Title: Catenin beta-1 (CTNNB1), Canis lupus

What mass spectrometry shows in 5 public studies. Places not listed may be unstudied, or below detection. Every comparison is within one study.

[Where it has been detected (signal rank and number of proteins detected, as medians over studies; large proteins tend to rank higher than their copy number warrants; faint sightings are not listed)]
mammary tumor  rank 140 of 2000 (1 study)
SI-6 cells (Canis lupus familiaris with Influenza A virus)  rank 660 of 1300 (1 study)
MDCK cells (Canis lupus familiaris with Influenza A virus)  rank 690 of 1300 (1 study)

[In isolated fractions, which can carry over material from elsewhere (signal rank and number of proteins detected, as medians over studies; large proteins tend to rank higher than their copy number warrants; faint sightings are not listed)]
proximal colon, mucus  rank 420 of 3200 (1 study)
distal colon, mucus  rank 460 of 3600 (1 study)
jejunum, mucus  rank 470 of 3500 (1 study)
ileum, mucus  rank 490 of 3100 (1 study)
duodenum, mucus  rank 560 of 3300 (1 study)
cecum, mucus  rank 690 of 2700 (1 study)

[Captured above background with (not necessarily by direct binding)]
OSBP-TurboID vs wild-type cells without TurboID [streptavidin pull-downs from canine MDCK cells stably expressing OSBP-TurboID-HA vs streptavidin pull-downs from wild-type canine MDCK cells without TurboID]: 4.1× (n=3)
Pals1-APEX2-EGFP with H2O2 (0 min) vs no-peroxide control [streptavidin pull-downs of APEX2 proximity-labelled proteins from MDCK-II cells]: 21× (n=3)